Title: Oryza sativa Os02g0678400 (Os02g0678400 protein) [B9F1T0]

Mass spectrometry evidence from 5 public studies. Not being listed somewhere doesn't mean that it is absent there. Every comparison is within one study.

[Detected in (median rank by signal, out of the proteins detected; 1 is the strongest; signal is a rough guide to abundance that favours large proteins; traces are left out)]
- seedling | #2400 of 4200 (1 study)
- leaf | #3200 of 7500 (3 studies, 2000 to 3300)
- seed | #3300 of 6000 (1 study)
- shoot (Oryza sativa with Rhizoctonia solani) | #3000 of 4300 (1 study)

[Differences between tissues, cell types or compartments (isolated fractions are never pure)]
- seed vs leaf [Oryza sativa]: 2.1× lower (n=3)